**Pseudomonas putida KT2440 proteome on acetate versus glucose as sole carbon source (rows 1–329 of 658)**

Wild-type Pseudomonas putida KT2440, a soil bacterium widely used as a chassis for bioproduction, was pre-adapted in glucose minimal medium. It was then grown in M9 minimal medium with either acetate or glucose as the only carbon source and harvested in exponential phase. P. putida takes up glucose largely after oxidising it in the periplasm to gluconate and 2-ketogluconate. Acetate is activated to acetyl-CoA and needs the glyoxylate shunt to support growth.

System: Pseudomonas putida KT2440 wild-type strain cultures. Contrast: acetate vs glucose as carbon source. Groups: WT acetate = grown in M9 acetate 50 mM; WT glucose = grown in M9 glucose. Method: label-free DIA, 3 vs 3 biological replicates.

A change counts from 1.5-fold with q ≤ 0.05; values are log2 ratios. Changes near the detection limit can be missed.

Of 1785 proteins compared, 343 were higher and 315 lower in “WT acetate” than in “WT glucose”.

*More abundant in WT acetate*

| Symbol | Protein | Log2 ratio |
| --- | --- | --- |
| PP_0354 | CBS domain protein | +7.1 |
| aceA | Isocitrate lyase | +7.0 |
| PP_2351 | Acetyl-CoA synthetase, putative | +5.8 |
| PP_1742 | DUF485 domain-containing protein | +5.8 |
| glgE | Alpha-1,4-glucan:maltose-1-phosphate maltosyltransferase | +5.3 |
| PP_4245 | Siderophore biosynthesis protein, putative | +5.2 |
| PP_1487 | Tellurite resistance TerB family protein | +5.0 |
| PP_0765 | Adhesin | +4.9 |
| PP_1743 | Sodium:solute symporter family protein | +4.8 |
| dsbG | Thiol:disulfide interchange protein DsbG | +4.8 |
| fadD2 | Long-chain-fatty-acid--CoA ligase | +4.5 |
| PP_0357 | ACT domain protein | +4.4 |
| htpX | Protease HtpX | +4.3 |
| PP_1087 | Outer membrane protein, OmpA family | +4.3 |
| PP_2942 | Response regulator | +4.3 |
| PP_3134 | Conserved domain protein | +4.1 |
| PP_3135 | Glycosyl transferase, putative | +4.0 |
| PP_0581 | 3-oxoacyl-(Acyl-carrier-protein) reductase | +3.9 |
| acsA1 | Acetyl-coenzyme A synthetase 1 | +3.9 |
| PP_3145 | DUF3313 domain-containing protein | +3.8 |
| PP_1499 | Flavohemoglobin expression-modulating QEGLA motif protein | +3.6 |
| glgA | Glycogen synthase | +3.6 |
| fadAx | 3-ketoacyl-CoA thiolase | +3.6 |
| PP_4780 | Acyl-CoA dehydrogenase, putative | +3.6 |
| eutC | Ethanolamine ammonia-lyase small subunit | +3.5 |
| PP_4002 | ATPase, AAA family | +3.5 |
| ggt-2 | Gamma-glutamyltransferase | +3.5 |
| PP_0086 | Dodecin flavoprotein | +3.3 |
| PP_1761 | Sensory box protein/GGDEF family protein | +3.3 |
| PP_0803 | Protein secretion ABC efflux system, membrane fusion protein | +3.3 |
| PP_4051 | Malto-oligosyltrehalose trehalohydrolase | +3.3 |
| PP_3569 | Quinate dehydrogenase (Pyrroloquinoline-quinone), putative | +3.2 |
| lpdV | Dihydrolipoyl dehydrogenase | +3.2 |
| PP_1458 | Metabolite-proton symporter | +3.2 |
| PP_3692 | RecF/RecN/SMC N-terminal domain-containing protein | +3.2 |
| PP_0763 | Medium-chain-fatty-acid CoA ligase | +3.2 |
| glcB | Malate synthase G | +3.2 |
| PP_5340 | Acetylpolyamine aminohydrolase | +3.2 |
| PP_5174 | Efflux membrane fusion protein, RND family | +3.1 |
| PP_5175 | HlyD family secretion protein | +3.1 |
| PP_1069 | Amino acid ABC transporter, permease protein | +3.1 |
| fumC-1 | Fumarate hydratase class II | +3.0 |
| glgB | 1,4-alpha-glucan branching enzyme GlgB | +3.0 |
| PP_4065 | 3-methylcrotonyl-CoA carboxylase, beta subunit, putative | +3.0 |
| PP_2307 | CHAD domain-containing protein | +3.0 |
| PP_5252 | Amidohydrolase 3 domain-containing protein | +2.9 |
| PP_4035 | Transporter, NCS1 nucleoside transporter family | +2.9 |
| PP_0711 | Hydrolase, isochorismatase family | +2.8 |
| PP_1893 | Acyl-CoA dehydrogenase, putative | +2.8 |
| PP_5120 | Aldehyde dehydrogenase | +2.8 |
| PP_4447 | DUF4297 domain-containing protein | +2.8 |
| PP_0395 | Type IV piliation protein | +2.7 |
| quiC1 | 3-dehydroshikimate dehydratase | +2.7 |
| PP_4053 | Glycosyl hydrolase, putative | +2.7 |
| PP_4221 | Non-ribosomal peptide synthetase | +2.7 |
| glgP | Alpha-1,4 glucan phosphorylase | +2.7 |
| PP_0805 | Outer membrane efflux protein | +2.7 |
| bkdB | 2-oxoisovalerate dehydrogenase, lipoamide acyltransferase component | +2.7 |
| PP_3622 | Isoquinoline 1-oxidoreductase, beta subunit, putative | +2.6 |
| PP_2875 | Uncharacterized protein | +2.6 |
| PP_5365 | Cyclopropane-fatty-acyl-phospholipid synthase, putative | +2.6 |
| PP_4213 | Dipeptidase, putative | +2.6 |
| PP_0886 | DUF541 domain-containing protein | +2.6 |
| PP_0804 | Protein secretion ABC efflux system, permease and ATP-binding protein | +2.6 |
| glgX | Glycogen operon protein GlgX homolog | +2.6 |
| PP_4460 | Transcriptional regulator, LysR family | +2.5 |
| PP_0258 | LysM domain protein | +2.5 |
| PP_0396 | UPF0229 protein PP_0396 | +2.5 |
| PP_4421 | Aminotransferase, class III | +2.5 |
| PP_4760 | Alcohol dehydrogenase, zinc-containing | +2.5 |
| ppc | Phosphoenolpyruvate carboxylase | +2.5 |
| selB | Selenocysteine-specific translation elongation factor | +2.5 |
| oprG | Outer membrane protein OprG | +2.5 |
| phaC | Poly(3-hydroxyalkanoate) polymerase 2 | +2.4 |
| PP_4959 | Sensory box protein/response regulator | +2.4 |
| PP_4824 | Sensor histidine kinase/response regulator | +2.4 |
| PP_0884 | Dipeptide ABC transporter, periplasmic peptide-binding protein | +2.4 |
| PP_4223 | Diaminobutyrate-2-oxoglutarate transaminase | +2.4 |
| PP_4220 | Non-ribosomal peptide synthetase domain protein, putative | +2.4 |
| PP_2354 | Sensory box histidine kinase/response regulator | +2.4 |
| PP_4657 | Metallopeptidase, zinc binding | +2.4 |
| fadB2x | 3-hydroxyacyl-CoA dehydrogenase FadB2x | +2.3 |
| icd | Isocitrate dehydrogenase | +2.3 |
| PP_0103 | Cytochrome c oxidase subunit 2 | +2.3 |
| PP_1659 | Cytochrome C | +2.3 |
| PP_5008 | Polyhydroxyalkanoate granule-associated protein GA1 | +2.3 |
| gcvP2 | Glycine dehydrogenase (decarboxylating) 2 | +2.3 |
| PP_4923 | Outer membrane efflux protein | +2.3 |
| PP_0294 | Glycine betaine/L-proline ABC transporter, ATP-binding subunit | +2.3 |
| PP_3602 | Ketoglutarate semialdehyde dehydrogenase | +2.3 |
| mcpP | Methyl-accepting chemotaxis protein McpP | +2.3 |
| PP_5258 | Aldehyde dehydrogenase family protein | +2.3 |
| phaA | Poly(3-hydroxyalkanoate) polymerase 1 | +2.3 |
| PP_4214 | Aminotransferase, class V | +2.2 |
| PP_5007 | Polyhydroxyalkanoate granule-associated protein GA2 | +2.2 |
| oprD | Porin D | +2.2 |
| paaH | 3-hydroxybutyryl-CoA dehydrogenase | +2.2 |
| PP_3797 | Peptidase | +2.2 |
| PP_3761 | Sensor histidine kinase/response regulator | +2.2 |
| PP_0806 | Surface adhesion protein, putative | +2.2 |
| chrR | Quinone reductase | +2.2 |
| ivd | Isovaleryl-CoA dehydrogenase | +2.2 |
| hupA | DNA-binding protein HU-alpha | +2.2 |
| PP_1121 | OmpA family protein | +2.2 |
| PP_1726 | ABC transporter, periplasmic binding protein | +2.2 |
| aat | Leucyl/phenylalanyl-tRNA--protein transferase | +2.2 |
| PP_4034 | N-carbamoyl-beta-alanine amidohydrolase, putative | +2.2 |
| PP_1146 | Lipoprotein | +2.2 |
| PP_0397 | Protein kinase | +2.2 |
| PP_2317 | ABC transporter, ATP-binding protein, putative | +2.1 |
| PP_1661 | Dehydrogenase subunit, putative | +2.1 |
| lpd3 | Dihydrolipoyl dehydrogenase | +2.1 |
| PP_1481 | Betaine aldehyde dehydrogenase, putative | +2.1 |
| gacS | Histidine kinase | +2.1 |
| oprF | Outer membrane protein OprF | +2.1 |
| PP_1412 | Enoyl-CoA hydratase/isomerase family protein | +2.1 |
| PP_4753 | N-methylproline demethylase, putative | +2.1 |
| PP_3437 | CBS domain protein | +2.1 |
| PP_4243 | Pyoverdine synthetase | +2.1 |
| fpvA | Outer membrane ferripyoverdine receptor | +2.1 |
| ppsD | Non-ribosomal siderophore peptide synthetase | +2.1 |
| PP_3802 | Cation ABC transporter, ATP-binding protein, putative | +2.0 |
| malQ | 4-alpha-glucanotransferase | +2.0 |
| PP_0743 | Conserved protein with NAD(P)-binding Rossmann-fold domain | +2.0 |
| pcaB | 3-carboxy-cis,cis-muconate cycloisomerase | +2.0 |
| PP_3798 | Thiamine pyrophosphate-binding protein | +2.0 |
| pprA | Alginate biosynthesis protein PprA | +2.0 |
| braG | Branched-chain amino acid ABC transporter, ATP-binding protein | +1.9 |
| PP_4448 | Helicase HerA central domain-containing protein | +1.9 |
| PP_1876 | ATP/GTP-binding protein of the AAA+ family | +1.9 |
| PP_1274 | Oxidoreductase, short-chain dehydrogenase/reductase family | +1.9 |

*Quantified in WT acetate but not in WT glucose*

| Symbol | Protein name | Replicates detected |
| --- | --- | --- |
| PP_4422 | Succinate-semialdehyde dehydrogenase, putative | 3/3 |
| hmgA | Homogentisate 1,2-dioxygenase | 3/3 |
| eutB | Ethanolamine ammonia-lyase, heavy subunit | 3/3 |
| potI | Putrescine ABC transporter, permease protein | 3/3 |
| PP_5341 | ABC transporter, periplasmic polyamine-binding protein, putative | 3/3 |
| ccoN-2 | Cytochrome c oxidase, cbb3-type, subunit I | 3/3 |
| PP_2891 | Acetyltransferase, GNAT family | 3/3 |
| PP_4863 | Branched-chain amino acid ABC transporter, ATP-binding protein | 3/3 |
| PP_0580 | MaoC domain protein | 3/3 |
| msrP | Protein-methionine-sulfoxide reductase catalytic subunit MsrP | 3/3 |
| PP_0550 | NAD(P)-binding domain-containing protein | 3/3 |
| PP_1587 | Na+/H+ antiporter | 3/3 |
| PP_4554 | Activator of Hsp90 ATPase homologue 1/2-like C-terminal domain-containing protein | 3/3 |
| PP_0582 | Thiolase family protein | 3/3 |
| gcdH | Glutaryl-CoA dehydrogenase | 3/3 |
| PP_4887 | DUF2867 domain-containing protein | 3/3 |
| PP_3126 | Polysaccharide export protein, putative | 3/3 |
| PP_2945 | Sensor histidine kinase/response regulator | 3/3 |
| rbsR | Ribose operon repressor | 3/3 |
| PP_2103 | Uncharacterized protein | 3/3 |
| PP_0978 | DNA polymerase III subunit chi | 3/3 |
| PP_4224 | Histidine kinase | 3/3 |
| PP_0386 | Sensory box protein | 3/3 |
| PP_1660 | Sorbitol dehydrogenase | 3/3 |
| PP_4864 | Branched-chain amino acid ABC transporter, ATP-binding protein | 3/3 |
| PP_2881 | Oxidoreductase, short chain dehydrogenase/reductase family | 3/3 |
| dctD | C4-dicarboxylate transport transcriptional regulatory protein | 3/3 |
| PP_0132 | Histidine kinase | 3/3 |
| PP_2552 | DOPA decarboxylase | 3/3 |
| galE | UDP-glucose-4-epimerase | 3/3 |
| rbsA | Ribose ABC transporter, ATP-binding protein | 3/3 |
| PP_3651 | Sensor histidine kinase/response regulator | 3/3 |

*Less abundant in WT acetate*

| Gene | Description | Log2 ratio |
| --- | --- | --- |
| kguD | 2-ketogluconate 6-phosphate reductase | -6.8 |
| PP_3379 | Epimerase KguE, putative | -6.2 |
| PP_3383 | Gluconate dehydrogenase, putative | -4.9 |
| mupP | N-acetylmuramic acid 6-phosphate phosphatase | -4.8 |
| pgl | 6-phosphogluconolactonase | -4.5 |
| PP_3781 | Oxygen-independent Coproporphyrinogen III oxidase family protein | -4.5 |
| PP_4898 | tRNA threonylcarbamoyladenosine biosynthesis protein TsaE | -4.1 |
| rmlC | dTDP-4-dehydrorhamnose 3,5-epimerase | -4.0 |
| PP_1015 | Sugar ABC transporter, periplasmic sugar-binding protein | -3.9 |
| PP_1128 | OmpA family protein | -3.8 |
| dapF-1 | Diaminopimelate epimerase | -3.6 |
| PP_1235 | AhpC/TSA family protein | -3.6 |
| eda | 2-dehydro-3-deoxyphosphogluconate aldolase/4-hydroxy-2-oxoglutarate aldolase | -3.6 |
| rpmI | Large ribosomal subunit protein bL35 | -3.6 |
| copR | Transcriptional activator CopR | -3.6 |
| PP_1214 | Probable transcriptional regulatory protein PP_1214 | -3.5 |
| PP_0112 | ABC transporter, periplasmic binding protein, putative | -3.4 |
| PP_0747 | Hypoxanthine phosphoribosyltransferase, putative | -3.4 |
| PP_3997 | Glycosyl transferase, putative | -3.4 |
| mqo2 | Probable malate:quinone oxidoreductase 2 | -3.4 |
| rpmA | Large ribosomal subunit protein bL27 | -3.4 |
| PP_3777 | Methyltransferase domain-containing protein | -3.2 |
| cmk | Cytidylate kinase | -3.2 |
| PP_3783 | Syringomycin biosynthesis enzyme 2 | -3.1 |
| PP_3784 | Conserved domain protein | -3.1 |
| hemK | Release factor glutamine methyltransferase | -3.1 |
| PP_4881 | Iron ABC transporter, periplasmic iron-binding protein, putative | -3.1 |
| PP_1018 | Sugar ABC transporter, ATP-binding subunit | -3.1 |
| pqqB | Coenzyme PQQ synthesis protein B | -3.0 |
| edd | 6-phosphogluconate dehydratase | -2.9 |
| glk | Glucokinase | -2.9 |
| glpE | Thiosulfate sulfurtransferase GlpE | -2.9 |
| truD | tRNA pseudouridine synthase D | -2.9 |
| PP_1245 | SH3b domain-containing protein | -2.8 |
| ilvA-1 | L-threonine dehydratase | -2.8 |
| PP_5165 | Lipoprotein, putative | -2.7 |
| gacA | DNA-binding response regulator GacA | -2.7 |
| prmA | Ribosomal protein L11 methyltransferase | -2.6 |
| PP_2550 | Probable transcriptional regulatory protein PP_2550 | -2.6 |
| bioC | Malonyl-[acyl-carrier protein] O-methyltransferase | -2.6 |
| lipA | Lipoyl synthase | -2.6 |
| PP_3785 | Uncharacterized protein | -2.6 |
| amgK | N-acetylmuramate/N-acetylglucosamine kinase | -2.6 |
| PP_1289 | UPF0246 protein PP_1289 | -2.6 |
| nusB | Transcription antitermination protein NusB | -2.5 |
| pilH | Type IV pili response regulator PilH | -2.5 |
| phaJ1 | Enoyl-CoA hydratase, R-specific | -2.5 |
| PP_0428 | HIT family protein | -2.5 |
| PP_3787 | Beta-ketoacyl-[acyl-carrier-protein] synthase III N-terminal domain-containing protein | -2.5 |
| zwf-1 | Glucose-6-phosphate 1-dehydrogenase | -2.5 |
| lysA-1 | Diaminopimelate decarboxylase | -2.5 |
| gntP | Gluconate transporter | -2.5 |
| PP_0566 | Translation initiation factor SUI1 | -2.4 |
| cmoA | Carboxy-S-adenosyl-L-methionine synthase | -2.4 |
| tsaD | tRNA N6-adenosine threonylcarbamoyltransferase | -2.4 |
| PP_1352 | Nucleotide-binding protein PP_1352 | -2.3 |
| PP_3019 | Carbon-nitrogen hydrolase family protein | -2.3 |
| xenB | Xenobiotic reductase B | -2.3 |
| PP_1014 | Aldose-ketose isomerase | -2.3 |
| frr | Ribosome-recycling factor | -2.3 |
| thrB | Homoserine kinase | -2.3 |
| PP_4897 | N-acetylmuramoyl-L-alanine amidase | -2.2 |
| map | Methionine aminopeptidase | -2.2 |
| ptxS | HTH-type transcriptional regulator PtxS | -2.2 |
| rpmD | Large ribosomal subunit protein uL30 | -2.2 |
| PP_2474 | Glutathione S-transferase family protein | -2.2 |
| wbpZ | Glycosyl transferase WbpZ | -2.1 |
| hisA | 1-(5-phosphoribosyl)-5-[(5-phosphoribosylamino)methylideneamino] imidazole-4-carboxamide isomerase | -2.1 |
| PP_1111 | Synthetase, putative | -2.1 |
| rpmE | Large ribosomal subunit protein bL31 | -2.1 |
| ydiJ | D-2-hydroxyglutarate dehydrogenase | -2.1 |
| hpf | Ribosome hibernation promoting factor | -2.1 |
| trpG | Anthranilate synthase, component II | -2.1 |
| PP_4849 | DnaK protein, putative | -2.1 |
| rsmG | Ribosomal RNA small subunit methyltransferase G | -2.0 |
| efp | Elongation factor P | -2.0 |
| PP_3768 | Shikimate 5-dehydrogenase/quinate 5-dehydrogenase family protein | -2.0 |
| fmt | Methionyl-tRNA formyltransferase | -2.0 |
| gap-1 | Glyceraldehyde-3-phosphate dehydrogenase | -2.0 |
| PP_0658 | Homocysteine S-methyltransferase family protein | -2.0 |
| cheY | Chemotaxis protein CheY | -2.0 |
| metN1 | Methionine import ATP-binding protein MetN 1 | -1.9 |
| rsmC | Ribosomal RNA small subunit methyltransferase C | -1.9 |
| rsmA | Ribosomal RNA small subunit methyltransferase A | -1.9 |
| trpA | Tryptophan synthase alpha chain | -1.9 |
| xanA | Phosphomannomutase | -1.9 |
| PP_1658 | Nucleoprotein/polynucleotide-associated enzyme | -1.9 |
| fpr | Ferredoxin--NADP reductase | -1.9 |
| PP_1190 | DUF1456 family protein | -1.8 |
| anr | Transcriptional regulator Anr | -1.8 |
| PP_1397 | Uncharacterized protein | -1.8 |
| PP_1794 | DUF4214 domain-containing protein | -1.8 |
| proC-1 | Pyrroline-5-carboxylate reductase | -1.8 |
| PP_5231 | Hydrolase, haloacid dehalogenase-like family | -1.8 |
| cheR2 | Chemotaxis protein methyltransferase Cher2 | -1.8 |
| lipB | Octanoyltransferase | -1.8 |
| PP_1060 | Glutamate synthase, large subunit, putative | -1.7 |
| dksA | RNA polymerase-binding transcription factor DksA | -1.7 |
| pyrE | Orotate phosphoribosyltransferase | -1.7 |
| PP_1081 | Glutaredoxin | -1.7 |
| rsmJ | Ribosomal RNA small subunit methyltransferase J | -1.7 |
| trx-2 | Thioredoxin | -1.7 |
| rbfA | Ribosome-binding factor A | -1.7 |
| PP_4305 | Periplasmic thiosulfate-binding protein | -1.7 |
| rpsL | Small ribosomal subunit protein uS12 | -1.7 |
| ttcA | tRNA-cytidine(32) 2-sulfurtransferase | -1.7 |
| PP_2583 | Acetyltransferase, GNAT family | -1.6 |
| phoB | DNA-binding response regulator PhoB | -1.6 |
| PP_2182 | ProQ/FinO domain-containing protein | -1.6 |
| rimO | Ribosomal protein uS12 methylthiotransferase RimO | -1.6 |
| hisF | Imidazole glycerol phosphate synthase subunit HisF | -1.6 |
| PP_0264 | Histidine kinase | -1.6 |
| zapE | Cell division protein ZapE | -1.6 |
| ppiB | Peptidyl-prolyl cis-trans isomerase | -1.6 |
| PP_2486 | NADH-dependent flavin oxidoreductase, Oye family | -1.6 |
| rplW | Large ribosomal subunit protein uL23 | -1.5 |
| ilvA-2 | L-threonine dehydratase | -1.5 |
| PP_2320 | L,D-TPase catalytic domain-containing protein | -1.5 |
| ppnP | Pyrimidine/purine nucleoside phosphorylase | -1.5 |
| rnd | Ribonuclease D | -1.5 |
| PP_4802 | UPF0250 protein PP_4802 | -1.5 |
| PP_3067 | PIN like domain-containing protein | -1.5 |
| trpB | Tryptophan synthase beta chain | -1.5 |
| PP_1347 | Glutathione S-transferase family protein | -1.5 |
| cobW | Cobalamin biosynthesis protein CobW | -1.5 |
| folC | Folylpolyglutamate synthetase | -1.5 |
| dxr | 1-deoxy-D-xylulose 5-phosphate reductoisomerase | -1.5 |
| PP_2928 | Saccharopine dehydrogenase | -1.4 |
| PP_0591 | Adenine deaminase | -1.4 |
| rpmF | Large ribosomal subunit protein bL32 | -1.4 |

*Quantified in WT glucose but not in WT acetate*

| Symbol | Protein name | Replicates detected |
| --- | --- | --- |
| gnuK | Gluconokinase | 3/3 |
| kguK | 2-ketogluconate kinase | 3/3 |
| rpmG | Large ribosomal subunit protein bL33 | 3/3 |
| PP_3382 | Gluconate dehydrogenase cytochrome c subunit, putative | 3/3 |
| gltR-2 | DNA-binding response regulator GltR | 3/3 |
| PP_3384 | Gluconate 2-dehydrogenase gamma subunit | 3/3 |
| PP_1789 | Hydrolase, haloacid dehalogenase-like family | 3/3 |
| PP_5393 | Metal-binding chaperone | 3/3 |
| PP_3699 | Uncharacterized protein | 3/3 |
| argC2 | N-acetyl-gamma-glutamyl-phosphate reductase 2 | 3/3 |
| hmp | Flavohemoprotein | 3/3 |
| PP_2220 | C4-type zinc finger protein, DksA/TraR family | 3/3 |
| gmhB | D-glycero-beta-D-manno-heptose-1,7-bisphosphate 7-phosphatase | 3/3 |
| ssuD | Alkanesulfonate monooxygenase | 3/3 |
| PP_2223 | Uncharacterized protein | 3/3 |
| cyaY | Iron-sulfur cluster assembly protein CyaY | 3/3 |
| PP_4018 | Acetyltransferase, GNAT family | 3/3 |
| PP_1207 | HIT domain-containing protein | 3/3 |
| purN | Phosphoribosylglycinamide formyltransferase | 3/3 |
| PP_5212 | Oxidoreductase, iron-sulfur-binding | 3/3 |
| PP_4313 | Peptidyl-prolyl cis-trans isomerase | 3/3 |
| PP_4535 | DUF3732 domain-containing protein | 3/3 |
| ptsN | Phosphotransferase system, nitrogen regulatory IIA protein | 3/3 |
| PP_3782 | Carrier domain-containing protein | 3/3 |
| PP_1964 | Deoxynucleotide monophosphate kinase, putative | 3/3 |
| coaE | Dephospho-CoA kinase | 3/3 |
| PP_0673 | Uncharacterized protein | 3/3 |
| PP_2323 | Conserved domain protein | 3/3 |
| PP_0797 | DUF2383 domain-containing protein | 3/3 |
| bolA | BolA protein | 3/3 |
| PP_1967 | Deoxyribonuclease, TatD family | 3/3 |
| PP_1020 | Putative glucose-6-phosphate 1-epimerase | 3/3 |
| PP_3377 | 2-ketogluconate transporter, putative | 3/3 |
| PP_0285 | Probable Fe(2+)-trafficking protein | 3/3 |
| PP_0251 | Phosphatidic acid phosphatase type 2/haloperoxidase domain-containing protein | 3/3 |
| rlmH | Ribosomal RNA large subunit methyltransferase H | 3/3 |

Isocitrate lyase (aceA), the first enzyme of the glyoxylate shunt, rises more than 100-fold on acetate, and acetyl-CoA synthetases (acsA1, PP_2351) and several fatty-acid CoA ligases and thiolases also rise, though less steeply. The periplasmic gluconate and 2-ketogluconate route falls or is not detected (gluconate dehydrogenase subunits, gnuK, kguK, kguD, pgl, eda). Several large-subunit ribosomal proteins are lower, in line with slower growth on acetate.